== YGR117C (Uncharacterized protein YGR117C), Saccharomyces cerevisiae ==

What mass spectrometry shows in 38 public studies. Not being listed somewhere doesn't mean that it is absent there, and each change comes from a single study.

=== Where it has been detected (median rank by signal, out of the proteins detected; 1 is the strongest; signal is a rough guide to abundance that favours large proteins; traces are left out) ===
- cultured cells; #2000 of 3800 (37 studies, middle half 1800 to 2200)

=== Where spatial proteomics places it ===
- cytosol; yeast cells

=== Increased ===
- nitrogen limitation (C/N 50) vs carbon limitation [Saccharomyces cerevisiae chemostat cultures at dilution rate 0.2 per hour]: 1.6x (n=2)
- 42 °C for 30 min vs 25 °C, Hsf1-depleted Msn2/4-deleted cells [Saccharomyces cerevisiae anchor-away strain cells]: 4.4x (n=3)
- Hsf1 depletion with Msn2/Msn4 deletion vs control strain, at 42 °C for 30 min [Saccharomyces cerevisiae anchor-away strain cells]: 1.8x (n=3)